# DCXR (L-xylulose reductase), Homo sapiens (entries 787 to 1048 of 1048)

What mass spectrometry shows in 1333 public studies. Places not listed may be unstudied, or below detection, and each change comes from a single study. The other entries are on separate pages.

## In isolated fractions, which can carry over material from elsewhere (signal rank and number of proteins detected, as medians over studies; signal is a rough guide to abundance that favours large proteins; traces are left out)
breast adipose tissue, extracellular vesicles — #430 of 2300 (1 study)
IMR-90 cells, soluble fraction — #760 of 7100 (1 study)
BEAS-2B cells, cytoplasm — #580 of 3800 (1 study)
retina, RIPA buffer extract — #650 of 4600 (1 study)
colorectal cancer organoids, culture medium — #590 of 3700 (1 study)
MCF7 cells, extracellular vesicles — #520 of 2600 (1 study)
retinal pigment epithelium, mitochondria-enriched fraction — #650 of 4100 (1 study)
C91/PL cells, virions (Homo sapiens with Human T-lymphotropic virus 1) — #510 of 2100 (1 study)
LAPC-4 cells, extracellular vesicles — #900 of 5600 (1 study)
HEK293T cells, REEP5-positive ER membrane vesicles — #750 of 3700 (1 study)
HCT116 cells, cytoplasm — #640 of 2700 (1 study)
iPSC-derived cortical neurons, insoluble fraction — #700 of 3200 (1 study)
HEK293 cells, mitochondria — #1000 of 6900 (3 studies, 880 to 1300)
myeloma plasma cells, cell surface — #600 of 2000 (1 study)
white matter, extracellular vesicles — #790 of 3500 (1 study)
cerebral cortex, synaptoneurosomes — #980 of 5400 (1 study)
U937 cells, culture medium — #630 of 2100 (1 study)
HCT116 cells, culture medium — #660 of 2400 (1 study)
umbilical vein endothelial cells, mitochondria (Homo sapiens with Acinetobacter baumannii) — #710 of 2600 (1 study)
blood plasma, depleted of abundant proteins — #840 of 3500 (2 studies, 630 to 1100)
HEK293F cells, cytosol — #770 of 2900 (1 study)
HCT116 cells, nucleus — #930 of 4100 (2 studies, 880 to 970)
HEK293 cells, cytosol — #860 of 3500 (1 study)
K562 cells, mitochondria — #850 of 3100 (1 study)
PC-3 cells, extracellular vesicles — #940 of 3600 (1 study)
kidney organoids, cellular fraction — #1000 of 4100 (1 study)
HEK293 cells, soluble fraction — #1000 of 4300 (1 study)
kidney organoids, extracellular matrix — #1000 of 3500 (1 study)
brain white matter, myelin — #1200 of 4600 (1 study)
RPMI 8226 cells, cell surface — #1000 of 3400 (1 study)
K562 cells, NP-40-soluble fraction — #1300 of 5400 (1 study)
metastatic melanoma tissue, extracellular vesicles — #1600 of 6000 (1 study)
Huh7 cells, cytoplasm — #1600 of 5700 (1 study)
A549 cells, late endosomes (Homo sapiens with Influenza A virus) — #1800 of 7200 (1 study)
glioblastoma cells, mitochondria-associated membranes — #2200 of 7500 (1 study)
angular gyrus, sarkosyl-insoluble fraction — #2200 of 7500 (1 study)
engineered vascular tissue, ECM-enriched extract (guanidine) — #2300 of 7800 (1 study)

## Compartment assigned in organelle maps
mitochondrion (UniProt gives membrane) — Flp-In 293 cells, MRC-5 cells, fibroblasts, U2OS cells, liver, HEK293 cells, SGBS adipocytes, iNeurons, A549 cells

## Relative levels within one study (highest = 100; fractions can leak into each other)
prostate cancer cell lines 100, biliary tract cancer cell lines 46, haematopoietic and lymphoid cancer cell lines 38, large intestine cancer cell lines 34, down to kidney cancer cell lines 13
ABC-1 cells 100, RERF-LC-KJ cells 60, PC-3 cells 6
SK-BR-3 cells 100, LCC2 cells 62, MCF7 cells 47, HCC70 cells 39, down to BT-549 cells 25
HCC1419 cells 100, MCF7 cells 99, MDA-MB-157 cells 90, T47D cells 86, down to SUM149PT cells 44
MDA-MB-453 cells 100, HCC2157 cells 55, SUM185PE cells 40, HCC1599 cells 34, down to BT-549 cells 20
hepatocytes 100, Kupffer cells 7, hepatic stellate cells 1, liver sinusoidal endothelial cells 1
BEL-1 cells cell surface 100, RS4;11 cells cell surface 90, SUP-B15 cells cell surface 78, BV-173 cells cell surface 58, down to EBV B lymphoblastoid cells cell surface 26
Kasumi-1 cells 100, HL-60 cells 54, OCI-AML5 cells 38, Mono-Mac-6 cells 35, down to OCI-AML2 cells 10
SK-MEL-1 cells 100, SK-MEL-3 cells 58, SH-4 cells 46, RPMI-7951 cells 24, down to G-361 cells 15
TT cells 100, KYSE-270 cells 87, COR-L24 cells 69, SU.86.86 cells 24
embryonic stem cells 100, 2102Ep cells 23, foreskin fibroblasts 7
lung alveoli 100, mature scar 62, fibroblastic foci 32
NUGC cells 100, HFE cells 11, MKN cells 6
HEK293T cells 100, Jurkat cells 75, SK-N-AS cells 49, CAL-33 cells 31
adipocytes 100, white adipose tissue 59, stromal vascular fraction 19
HCT116 cells 100, HEK293T cells 75, U2OS cells 35, RPE1 cells 26
HepG2 cells 100, HuH-1 cells 21, SNU-387 cells 18, Huh7 cells 17, down to HLE cells 5
MCF7 cells 100, K562 cells 36, A431 cells 33, LPS141 cells 30, down to NCI-H2030 cells 10
MIA PaCa-2 cells 100, SW1990 cells 89, AsPC-1 cells 75, HPAC cells 67, down to PANC-1 cells 39
LNCaP cells 100, HepG2 cells 59, MCF7 cells 27, HEK293 cells 26, down to GAMG cells 2
HepG2 cells 100, HuH-1 cells 22, SNU-387 cells 18, Huh7 cells 17, down to HLE cells 5
NCI-H1437 cells culture medium 100, NCI-H1975 cells culture medium 33, NCI-H23 cells culture medium 21
astrocytes 100, GIN28 cells 67, GIN8 cells 47, GIN31 cells 38
astrocytes membranes 100, GIN28 cells membranes 72, GIN8 cells membranes 43, GIN31 cells membranes 31
CaOV3 cells 100, NIH:OVCAR-3 cells 49, OVSAHO cells 49, IGROV1 cells 30, down to A2780 cells 9
fractions of neural stem cells: cytosol 100, whole 87, nucleus 29
NOMO-1 cells 100, K562 cells 64, MOLM-16 cells 41
MCF10A cells 100, BT-549 cells 12, MDA-MB-231 cells 1
fractions of HEK293T cells: REEP5-positive ER membrane vesicles 100, whole 29, microsomes 24
fractions of HEK293T cells: whole 100, SEC61b-positive ER membrane vesicles 60, microsomes 44
fractions of MDA-MB-231 cells: motile vesicles 100, blebbisomes 50, large extracellular vesicles 18, small extracellular vesicles 12

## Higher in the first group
22Rv1 prostate cancer cells vs benign RWPE-1 cells, both in MEM, in human 22Rv1 prostate cancer cells vs human RWPE-1 benign prostate epithelial cells: 2.9-fold (n=3)
dexamethasone (1 µM, 48 h) vs untreated, in human A549 lung adenocarcinoma cells: 2.2-fold (n=4)
adipogenic differentiation (14 days) vs undifferentiated, in human bone marrow-derived mesenchymal stromal cells expanded in culture: 5.3-fold (n=5)
INCB054329 vs vehicle in DSP-corrected organoids, in human pluripotent stem cell-derived cardiac organoids (DM-matured) with corrected DSP gene: 3.9-fold (n=4)
TWS119 (7 µmol/L) vs DMSO, in chronically stimulated human primary CD8+ T cells expanded in culture: 1.8-fold (n=3)
day 25 vs day 0 of differentiation, in human cerebral organoids derived from stem cells: 1.7-fold (n=4)
day 43 vs day 0 of differentiation, in human cerebral organoids derived from stem cells: 1.8-fold (n=4)
day 70 vs day 0 of differentiation, in human cerebral organoids derived from stem cells: 1.6-fold (n=4)
day 120 vs day 0 of differentiation, in human cerebral organoids derived from stem cells: 1.7-fold (n=4)
cortical organoids (IDMA medium) vs undifferentiated iPSCs, in 10-week cortical organoids differentiated from human induced pluripotent stem cells vs human induced pluripotent stem cells (UCLiOO017-A-1 line): 5.3-fold (n=3)
cortical organoids (BrainPhys medium) vs undifferentiated iPSCs, in 10-week cortical organoids differentiated from human induced pluripotent stem cells vs human induced pluripotent stem cells (UCLiOO017-A-1 line): 7.6-fold (n=3)
conversion into adipocyte-like cells vs non-converted fibroblasts, in normal human dermal fibroblasts cultured in vitro: 3.3-fold (n=6)
30 days of differentiation vs undifferentiated stem cells, in human neocortex-derived neuroepithelial stem cell cultures: 1.8-fold (n=3)
60 days of differentiation vs undifferentiated stem cells, in human neocortex-derived neuroepithelial stem cell cultures: 2.7-fold (n=3)
90 days of differentiation vs undifferentiated stem cells, in human neocortex-derived neuroepithelial stem cell cultures: 2.7-fold (n=3)
120 days of differentiation vs undifferentiated stem cells, in human neocortex-derived neuroepithelial stem cell cultures: 3.7-fold (n=2)
rosiglitazone vs solvent control, in adipocytes differentiated in culture from stromal vascular fraction cells of human subcutaneous adipose tissue: 11-fold (n=7)
embryoid bodies vs iPSCs, in embryoid bodies differentiated from human hi12 iPSCs vs human hi12 induced pluripotent stem cells: 1.5-fold (n=3)
embryoid body differentiation vs undifferentiated stem cells, in embryoid bodies differentiated from human H9 embryonic stem cells vs human H9 embryonic stem cells: 1.3-fold (n=3)
orthochromatic stage vs polychromatophilic stage, in FACS-sorted erythroid cells from in vitro differentiation of human CD34+ hematopoietic stem and progenitor cells: 1.8-fold (n=4)
Httex1 72Q vs Httex1 16Q, in urea-soluble insoluble fraction of human HEK293 cells transfected with huntingtin exon 1 constructs: 4.1-fold (n=3)
Httex1 72Q-GFP vs GFP alone, in urea-soluble insoluble fraction of human HEK293 cells transfected with huntingtin exon 1 constructs: 9.9-fold (n=3)
MG132 vs DMSO in cysteine-free medium, in human HEK293T cells: 2.2-fold (n=4)
day 11 vs day 7 of culture, in human hematopoietic stem cells cultured ex vivo: 1.7-fold (n=4)
day 12 of hepatogenic differentiation vs day 0 undifferentiated, in human induced pluripotent stem cells undergoing hepatogenic differentiation: 3.3-fold (n=4)
day 12 of HC3X differentiation vs day 0 undifferentiated, in human induced pluripotent stem cells undergoing hepatogenic differentiation: 5.2-fold (n=4)
day 20 of HC3X differentiation vs day 0 undifferentiated, in human induced pluripotent stem cells undergoing hepatogenic differentiation: 8.9-fold (n=4)
venetoclax-azacitidine resistant subline vs parental, in human HL-60 acute myeloid leukemia cells: 2-fold (n=4)
LYN knockout vs wild type, in secreted proteins in serum-free conditioned medium of human HS-5 bone marrow stromal cells: quantified only in LYN KO (n=3)
miR-940 overexpression vs control pre-miR transfection, in human HT-1080 fibrosarcoma cells: 1.6-fold (n=4)
PHD2 and GSTP1 double knockout vs control, in human HT29 colorectal cancer cells: 1.7-fold (n=3)
PHLDA1 silencing vs control shRNA, in human IMR-32 neuroblastoma cells stably transduced with shRNA lentivirus: 2.7-fold (n=5)
serum starvation (0.01% FBS, 1 day) vs complete medium, in proliferative early-passage human IMR90 lung fibroblasts: 1.7-fold (n=3)
induced hepatocytes vs iPSCs, both control, in induced hepatocytes differentiated from human iPSCs in culture vs human induced pluripotent stem cells: 3.3-fold (n=5)
Ngn2-induced neurons (18 days) vs hiPSCs, in human hiPSC-derived Ngn2-induced neurons vs human hiPSCs: 24-fold (n=2)
day 1 vs day 0 of neuronal differentiation, in H9 human embryonic stem cells differentiating into induced neurons by NGN2 induction: 1.3-fold (n=2)
day 2 vs day 0 of neuronal differentiation, in H9 human embryonic stem cells differentiating into induced neurons by NGN2 induction: 1.9-fold (n=2)
day 4 vs day 0 of neuronal differentiation, in H9 human embryonic stem cells differentiating into induced neurons by NGN2 induction: 3.1-fold (n=2)
day 6 vs day 0 of neuronal differentiation, in H9 human embryonic stem cells differentiating into induced neurons by NGN2 induction: 3.3-fold (n=2); this study has 4 more such comparisons
9 days of differentiation vs undifferentiated iPSCs, in human iPSC-derived NGN2-induced glial-free excitatory neurons (igNeurons) differentiated from iPSCs: 2.3-fold (n=3)
day 40 neurons vs undifferentiated iPSCs, in human iPSC-derived NGN2-induced glial-free excitatory neurons (igNeurons) differentiated from iPSCs: 5.2-fold (n=3)
day 7 of neuronal induction vs undifferentiated iPSCs, in human iPSC-derived cells carrying doxycycline-inducible NGN2, cultured feeder-free: 3.7-fold (n=3)
day 14 of neuronal induction vs undifferentiated iPSCs, in human iPSC-derived cells carrying doxycycline-inducible NGN2, cultured feeder-free: 4.2-fold (n=3)
JC polyomavirus infection (day 28) vs mock infection, in small extracellular vesicles from the supernatant of human iPSC-derived astrocytes: 1.8-fold (n=4)
day 17 of differentiation vs day 0, in human induced pluripotent stem cells differentiated into keratinocytes in culture: 4.2-fold (n=5)
day 3 of neuronal differentiation vs undifferentiated iPSCs, in human KOLF2.1J iPSCs differentiated into neurons in culture: 4.3-fold (n=5)
day 7 of neuronal differentiation vs undifferentiated iPSCs, in human KOLF2.1J iPSCs differentiated into neurons in culture: 4-fold (n=5)
day 10 of neuronal differentiation vs undifferentiated iPSCs, in human KOLF2.1J iPSCs differentiated into neurons in culture: 5.4-fold (n=5)
day 14 of neuronal differentiation vs undifferentiated iPSCs, in human KOLF2.1J iPSCs differentiated into neurons in culture: 5.2-fold (n=5); this study has 2 more such comparisons
day 5 vs day 0 of doxycycline-induced NGN3 differentiation, in human NGN3-inducible iPSC-derived neurons (NGN3m line) differentiated in culture: 1.8-fold (n=3)
day 7 of differentiation vs day 0 iPSCs, in human Ff-I01 iPSCs differentiated into hepatocyte-like cells in 2D culture: 1.8-fold (n=3)
day 9 of differentiation vs day 0 iPSCs, in human Ff-I01 iPSCs differentiated into hepatocyte-like cells in 2D culture: 2.3-fold (n=3)
day 11 of differentiation vs day 0 iPSCs, in human Ff-I01 iPSCs differentiated into hepatocyte-like cells in 2D culture: 2.4-fold (n=3)
day 13 of differentiation vs day 0 iPSCs, in human Ff-I01 iPSCs differentiated into hepatocyte-like cells in 2D culture: 3.9-fold (n=3); this study has 2 more such comparisons
imatinib-resistant ImR vs parental K562, both drug-free, in human K562 chronic myeloid leukemia cells and their imatinib-resistant derivative ImR: 1.7-fold (n=4)
differentiation day 2 (48 h) vs proliferating myoblasts (day -1), in immortalized human KM155C25 skeletal muscle satellite cells: 1.3-fold (n=3)
differentiation day 3 (72 h) vs proliferating myoblasts (day -1), in immortalized human KM155C25 skeletal muscle satellite cells: 1.4-fold (n=3)
differentiation day 4 (96 h) vs proliferating myoblasts (day -1), in immortalized human KM155C25 skeletal muscle satellite cells: 1.5-fold (n=3)
hepatocellular carcinoma vs intrahepatic cholangiocarcinoma on normal liver, in fresh-frozen tumour tissue from patients with liver or bile duct cancers: 12-fold (n=6)
LNCaP prostate cancer cells vs benign RWPE-1 cells, both in MEM, in human LNCaP prostate cancer cells vs human RWPE-1 benign prostate epithelial cells: 7-fold (n=3)
10 nM R1881 vs ethanol vehicle, in human LNCaP cells grown in charcoal-stripped serum medium: 1.6-fold (n=3)
day 15 of differentiation vs day 0, wild type, in human LUHMES cells differentiated towards neurons in culture: 5.9-fold (n=3)
co-culture with neural progenitor cells vs spheroids alone, in human MCF-7 breast cancer cells FACS-sorted from 3D spheroids: 1.3-fold (n=4)
formalin-fixed paraffin-embedded vs fresh frozen preservation, in WHO grade I meningioma tumour tissue from patients: 1.7-fold (n=8)
E14 (1 µM, 18 h) vs DMSO, in human MM.1S multiple myeloma cells: 1.5-fold (n=4)
day 21 neural stem cells vs day 0 iPSCs, in 3D neural stem cell spheroids derived from human SBAD2 iPSCs by neural induction vs human SBAD2 induced pluripotent stem cells: 7.9-fold (n=5)
EZH2 inhibitor vs DMSO, in human OCI-Ly18 diffuse large B cell lymphoma cells: 1.5-fold (n=4)
DOT1L inhibitor plus EZH2 inhibitor vs DMSO, in human OCI-Ly8 diffuse large B cell lymphoma cells: 1.5-fold (n=4)
radioresistant OE33R vs parental radiosensitive OE33P, in human OE33 oesophageal adenocarcinoma cells: 2.2-fold (n=4)
RMC-7977 (168 h) vs DMSO, in human PANC-1 pancreatic cancer cells: 1.7-fold (n=3)
day 59 duct-like organoids vs day 13 pancreatic progenitors, in pancreatic cells differentiated in vitro from human embryonic stem cell line HUES8: 1.6-fold (n=3)
500 nM brequinar (7 days) vs DMSO, in human PaTu-8902 pancreatic cancer cells: 2.3-fold (n=3)
5 uM brequinar (7 days) vs DMSO, in human PaTu-8902 pancreatic cancer cells: 2.8-fold (n=3)
5 uM brequinar (24 h) vs DMSO, in human PaTu-8988T pancreatic cancer cells: 1.9-fold (n=3)
day 8 vs day 0 of neuronal induction, 2D culture, in human ReNcell neural stem cells differentiated into neurons: 1.8-fold (n=2)
day 18 vs day 0 of neuronal induction, 2D culture, in human ReNcell neural stem cells differentiated into neurons: 2.2-fold (n=2)
day 3 vs day 0 of neuronal induction, 3D culture, in human ReNcell neural stem cells differentiated into neurons: 1.5-fold (n=2)
day 8 vs day 0 of neuronal induction, 3D culture, in human ReNcell neural stem cells differentiated into neurons: 1.9-fold (n=2)
day 18 vs day 0 of neuronal induction, 3D culture, in human ReNcell neural stem cells differentiated into neurons: 2.2-fold (n=2)
FT671 vs DMSO, undifferentiated, in human SH-SY5Y neuroblastoma cells: 1.7-fold (n=3)
long-term endurance training vs untrained, in men, in vastus lateralis skeletal muscle of adult men: 1.3-fold (n=9)
2 days after wounding vs 1 day after wounding, in full-thickness skin biopsies from leg wounds of healthy older adults: 1.6-fold (n=14)
abrocitinib 4 weeks vs before treatment, lesional skin, in skin tape strips from adults with moderate-to-severe atopic dermatitis, abrocitinib arm: 2.5-fold (n=11)
MZ1-resistant vs parental, in human SUM159 breast cancer cells: 2-fold (n=4)
SW620 vs SW480 cells, in human SW620 colorectal adenocarcinoma cells vs human SW480 colorectal adenocarcinoma cells: 1.3-fold (n=3)
early-onset Alzheimer's disease vs age-matched cognitively unimpaired younger controls, in post-mortem middle temporal lobe grey matter from human donors: 1.6-fold (n=11)
2% DMSO vs N2B27 medium without DMSO, in human naive pluripotent stem cells differentiated in 2D culture toward trophectoderm: 1.8-fold
10 µM L41 (72 h) vs untreated, in human U251 glioblastoma cells: 1.6-fold (n=3)
1 nM R1881 for 28 h vs DMSO, in human VCaP prostate cancer cells after 2 days in hormone-deprived medium: 1.6-fold (n=3)

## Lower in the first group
PTGES3 CRISPRi knockdown vs control sgRNA, in human 22Rv1 prostate cancer cells expressing CRISPRi: 2-fold (n=3)
TGS1 knockdown vs control shRNA, in human acute myeloid leukaemia cells: 2.1-fold (n=3)
osteogenic induction for 14 days vs growth medium (day 0), mock control cells, in human ASC/TERT1 adipose-derived mesenchymal stem cells carrying an empty vector: 1.8-fold (n=3)
osteogenic induction for 14 days vs growth medium (day 0), control shRNA cells, in human ASC/TERT1 adipose-derived mesenchymal stem cells carrying a control shRNA vector: 2.1-fold (n=3)
EBV infection (2 days) vs uninfected, in primary B cells isolated from human peripheral blood and cultured: 1.4-fold (n=3)
EBV infection (4 days) vs uninfected, in primary B cells isolated from human peripheral blood and cultured: 2-fold (n=3)
EBV infection (7 days) vs uninfected, in primary B cells isolated from human peripheral blood and cultured: 3-fold (n=3)
EBV infection (14 days) vs uninfected, in primary B cells isolated from human peripheral blood and cultured: 3.5-fold (n=3)
EBV infection (28 days) vs uninfected, in primary B cells isolated from human peripheral blood and cultured: 3.6-fold (n=3)
78 weeks of antiviral treatment vs baseline, in serum of patients with chronic hepatitis B: 1.9-fold (n=103)
SARS-CoV-2 infection vs mock, both vehicle-treated, in primary normal human bronchial epithelial cells (NHBE) grown in culture: 1.5-fold (n=6)
BT-549 triple-negative breast cancer cells vs non-tumorigenic MCF-10A cells, in human BT-549 breast cancer cells vs human MCF-10A breast epithelial cells: 8.2-fold (n=9)
3D culture vs 2D culture, in human C3A hepatocellular carcinoma cells: 1.5-fold (n=3)
CHIP knockout vs wild type, both with DMSO, in human cultured cell line: 1.6-fold (n=3)
neoplastic parenchyma vs histologically healthy acinar parenchyma, in microdissected parenchymal regions of pancreas from pancreatic ductal adenocarcinoma patients: 1.7-fold (n=9)
AAV5 triple transfection (72 h) vs mock transfection, in human FreeStyle 293-F (HEK293) suspension cells: 2-fold (n=3)
E326K GCase overexpression vs empty vector, in human Flp-In T-REx HEK293 cells inducibly expressing V5-FLAG-tagged GCase or empty vector: 1.5-fold (n=2)
L444P GCase overexpression vs empty vector, in human Flp-In T-REx HEK293 cells inducibly expressing V5-FLAG-tagged GCase or empty vector: 1.5-fold (n=2)
MRPS27 knockout vs wild type, in human HEK293 cells: 2-fold (n=4)
MRPS31 knockout vs wild type, in human HEK293 cells: 2.7-fold (n=4)
ATP5F1B knockout vs wild type, in human HEK293 cells: 1.6-fold (n=3)
10 µM tebufenpyrad (24 h) vs DMSO solvent control, in culture medium of differentiated human HepaRG cells: 1.6-fold (n=3)
HNF4A DNA-binding domain deletion vs wild type, at day 9, in hepatic progenitor cells (day 9 of differentiation) derived from human embryonic stem cells: 1.6-fold (n=4)
HNF4A DNA-binding domain deletion vs wild type, at day 16, in immature hepatocytes (day 16 of differentiation) derived from human embryonic stem cells: 1.6-fold (n=4)
two weeks vs one week in culture, untreated, in 3D spheroids of primary human hepatocytes: 1.7-fold (n=3)
50 µM mitragynine (24 h) vs DMSO vehicle, in human HT-29 colorectal adenocarcinoma cells: 1.7-fold (n=5)
passage 0 vs day 17 of differentiation, in human induced pluripotent stem cells differentiated into keratinocytes in culture: 1.5-fold (n=5)
basal-out suspension culture vs Matrigel culture, both in differentiation medium for 6 days, in human jejunal enteroids derived from adult stem cells: 1.8-fold (n=4)
chronic BRAF-inhibitor resistant vs parental, both DMSO-treated, in human K029A melanoma cells: 2.1-fold (n=3)
chromophobe renal cell carcinoma tumour vs adjacent healthy kidney tissue, in adjacent non-tumour kidney tissue from patients with chromophobe renal cell carcinoma: 4.5-fold (n=10)
polyomavirus BK nephropathy vs stable graft function control, in formalin-fixed paraffin-embedded kidney transplant biopsies from patients: 6.4-fold (n=5, technical repeats)
diabetic kidney disease vs non-diseased kidney, in formalin-fixed paraffin-embedded kidney explant tissue from humans: 1.5-fold (n=5)
hepatocellular carcinoma tumor vs adjacent non-tumor tissue, in liver tissue from patients with hepatocellular carcinoma: 5.1-fold (n=124)
hepatocellular carcinoma tumor vs matched adjacent non-tumor tissue, in liver tissue of hepatocellular carcinoma patients: 4.6-fold (n=8)
lymphocyte-rich hepatocellular carcinoma vs adjacent normal tissue, in formalin-fixed paraffin-embedded liver tissue from patients with hepatocellular carcinoma: 3.2-fold (n=13)
hepatocellular carcinoma tumor vs adjacent non-tumorous liver, in immune cell-depleted cell pellets (tumor, hepatocyte and stromal cells) from liver tissue of patients with hepatocellular carcinoma: 2.5-fold (n=29)
severe alcohol-related hepatitis vs healthy liver, in RIPA-soluble protein fraction of human liver tissue: 6.5-fold (n=11)
alcohol-related cirrhosis vs healthy liver, in RIPA-soluble protein fraction of human liver tissue: 3.2-fold (n=11)
severe alcohol-related hepatitis vs healthy liver, in RIPA-insoluble protein fraction of human liver tissue: 2.4-fold (n=11)
TGF-β1 (10 days) vs untreated, in human MCF10A cells: 1.3-fold (n=2)
FGF2 (24 h) vs control, in human MCF-7 breast cancer cells: 1.6-fold (n=3)
long-term estrogen-deprived (LTED) vs parental, both serum-starved and unstimulated, in human MCF7 breast cancer cells: 1.7-fold (n=3)
TR-57 (150 nM, 48 h) vs DMSO vehicle, in human MDA-MB-231 triple-negative breast cancer cells: 1.5-fold (n=11)
MDA-MB-231 triple-negative breast cancer cells vs non-tumorigenic MCF-10A cells, in human MDA-MB-231 breast cancer cells vs human MCF-10A breast epithelial cells: 73-fold (n=9)
doxycycline-induced EWSR1-FLI1 knockdown vs untreated, in human MHH-ES-1 Ewing sarcoma cells with doxycycline-inducible EWSR1-FLI1 shRNA: 1.6-fold (n=3)
CAF-induced MDSC vs immature dendritic cells, in monocyte-derived myeloid cells from healthy human blood donors: 2.5-fold (n=3)
HPV8 E7 expression vs empty vector, in human N/TERT keratinocytes grown on fibronectin-coated dishes for 96 h: 1.6-fold (n=6)
pancreatic ductal adenocarcinoma vs normal, in formalin-fixed paraffin-embedded pancreas tissue from people: 1.6-fold (n=9)
PC3 prostate cancer cells vs benign RWPE-1 cells, both in MEM, in human PC3 prostate cancer cells vs human RWPE-1 benign prostate epithelial cells: 2.4-fold (n=3)
STAU1 knockdown vs control, in human RD embryonal rhabdomyosarcoma cells: 1.6-fold (n=3)
48 h after enzymatic dissociation vs undissociated monolayer, in human induced pluripotent stem cell-derived retinal pigment epithelium monolayers: 1.5-fold (n=3)
palbociclib 6 days vs 2 days, in human RPE1 cells arrested in G1 with palbociclib: 1.7-fold (n=3)
retinoic acid (7 days) vs vehicle, in human SH-SY5Y neuroblastoma cells: 1.8-fold (n=3)
differentiated vs undifferentiated, wild type, in human SH-SY5Y neuroblastoma cells: 3-fold (n=3)
day 90 vs day 60, in intact dorsal forebrain-enriched telencephalic organoids grown from human H9 embryonic stem cells: 1.3-fold (n=3)
temozolomide for 6 days vs untreated, in human U251 glioblastoma cells under continuous temozolomide treatment: 2-fold (n=5)
temozolomide for 10 days vs untreated, in human U251 glioblastoma cells under continuous temozolomide treatment: 1.7-fold (n=5)
TNF plus Smac mimetic plus IDN-6556 (3 h) vs untreated, in culture supernatant of human U937 cells: 2.7-fold (n=4)

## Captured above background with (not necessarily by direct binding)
TurboID::SQSTM1 pull-down vs TurboID alone, in streptavidin pull-downs of biotinylated proteins from human HEK-293T cells transduced with lentiviral constructs: 2.7-fold (n=4)
FLAG-GAPDH pull-down vs FLAG-GFP alone, both with wild-type HA-ISG15, in anti-FLAG pull-downs from human HEK293T cells co-expressing the ISG15 conjugation enzymes E1, E2 and E3: 3.1-fold (n=3)
StcE E447D pull-down vs unenriched lysate, in StcE E447D mucin pull-downs from human K562 leukemia cell lysate vs human K562 leukemia cell lysate: 7.9-fold (n=3)
TLR7 probe vs IgG control, in streptavidin pull-downs of cell-surface proximity-labelled human MEL562 melanoma cells: 11-fold (n=3)
StcE E447D pull-down vs unenriched lysate, in StcE E447D mucin pull-downs from human OVCAR-3 ovarian cancer cell lysate vs human OVCAR-3 ovarian cancer cell lysate: 11-fold (n=3)
3D spheres enriched for cancer stem cells vs adherent 2D culture, in primary high-grade serous ovarian cancer cells derived from patient ascites and cultured ex vivo: 1.8-fold (n=10)

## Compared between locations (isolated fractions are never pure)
late vs early endosomes, infected without amphotericin B, in Homo sapiens A549 cells: 2.6-fold higher (n=3)
primary adipocytes vs stromal vascular fraction, in Homo sapiens: 4.3-fold higher (n=7)
density fraction 7 (mitochondria-enriched EVs) vs fraction 4 (endo-lysosomal-enriched EVs), in extracellular vesicles isolated by density gradient from postmortem brain tissue of individuals with Alzheimer's disease: 2.1-fold higher (n=8)
density fraction 8 vs fraction 1, in extracellular vesicles isolated by density gradient from postmortem brain tissue of individuals with Alzheimer's disease: 3.8-fold higher (n=5)
immune-enriched vs tumor-enriched cellular neighborhood, in archival FFPE triple-negative breast cancer tissue, laser-microdissected cellular neighborhoods: 1.6-fold lower (n=4)
nucleus vs cytoplasm in mock-infected cells, in Homo sapiens cultured cells: 5.6-fold lower (n=4)
embryonic stem cells vs foreskin fibroblasts, in Homo sapiens: 15-fold higher (n=3)
fibroblastic focus vs adjacent alveoli, in Homo sapiens: 3.1-fold lower (n=6)
fibroblastic foci vs IPF alveoli, in laser-capture microdissected formalin-fixed lung tissue from humans: 5.7-fold lower (n=12)
fibroblasts vs iPSCs, in Homo sapiens: 1.6-fold higher (n=3)
foreskin fibroblasts vs H9 embryonic stem cells, in Homo sapiens: 1.5-fold higher (n=3)
foreskin fibroblasts vs HS980 embryonic stem cells, in Homo sapiens: 1.3-fold higher (n=3)
HCT116 vs HCT15 cells, both with BSA vehicle, in Homo sapiens: 3.1-fold higher (n=6)
nuclear fraction vs cytoplasmic fraction, in Homo sapiens HEK293F cells: 13-fold lower (n=4)
microsomes vs cell lysate, in human HEK293T cells expressing cleavable epitope-tagged SEC61b: 2.3-fold lower (n=3)
hepatic stellate cells vs hepatocytes, in Homo sapiens: 120-fold lower (n=3)
HepG2 cells vs PH5CH hepatocytes, in Homo sapiens: 15-fold higher (n=3)
hiPS cells vs HEK293 cells, both carrying inducible KRAB-dCas9, in Homo sapiens: 2.1-fold lower (n=3)
100,000 g pellet vs 10,000 g pellet, in extracellular vesicles from conditioned medium of human Jurkat cells: 1.9-fold lower (n=3)
KURAMOCHI vs OVSAHO cells, in Homo sapiens: 1.7-fold lower (n=6)
KURAMOCHI vs NIHOVCAR3 cells, in Homo sapiens: 1.7-fold lower (n=6)
KURAMOCHI vs CAOV3 cells, in Homo sapiens: 3.5-fold lower (n=6)
left atrium vs left ventricle, in human heart tissue biopsies from patients undergoing mitral valve surgery: 2.1-fold lower (n=3)
liver sinusoidal endothelial cells vs hepatocytes, in Homo sapiens: 300-fold lower (n=3)
blood vessels vs alveoli, in laser-microdissected formalin-fixed paraffin-embedded lung sections from people with idiopathic pulmonary fibrosis: 2.7-fold lower (n=3)
MCF-7 vs HEK293 cells, in Homo sapiens: 2-fold higher (n=3)
MoVes vs small EVs, in extracellular vesicles from human MDA-MB-231 breast cancer cells: 8.5-fold higher (n=3)
nucleus vs whole cell input, in human neural stem cells: 2.7-fold lower (n=4)
nucleus vs cytosol, in human neural stem cells: 3.2-fold lower (n=4)
hSYN1::dTomato+ neurons vs SOX2::EGFP+ progenitors at day 40, in Homo sapiens: 1.3-fold lower (n=3)
hSYN1::dTomato+ neurons vs SOX2::EGFP+ progenitors at day 60, in Homo sapiens: 1.3-fold lower (n=3)
hSYN1::dTomato+ neurons vs SOX2::EGFP+ progenitors at day 90, in Homo sapiens: 1.4-fold lower (n=3)
hSYN1::dTomato+ neurons vs SOX2::EGFP+ progenitors at day 120, in Homo sapiens: 1.4-fold lower (n=3)
PC3 vs 22RV1 cells, both vehicle controls in full medium, in Homo sapiens: 9.4-fold lower (n=2)
RS4;11 B-ALL cells vs EBV B lymphoblastoid cells, in Homo sapiens cell surface: 2.6-fold higher (n=3)
type II vs type I fibers, before training, in Homo sapiens skeletal muscle: 1.8-fold lower (n=12)
type II vs type I fibers, before training, in Homo sapiens skeletal muscle: 1.7-fold lower (n=12)
small extracellular vesicles vs cell lysate, in human SW620 colorectal cancer cells: 1.7-fold lower (n=3)
type 2 vs type 1 fibres, before training, in Homo sapiens: 2.7-fold lower (n=4)
whole adipose tissue vs stromal vascular fraction, in Homo sapiens: 2.9-fold higher (n=7)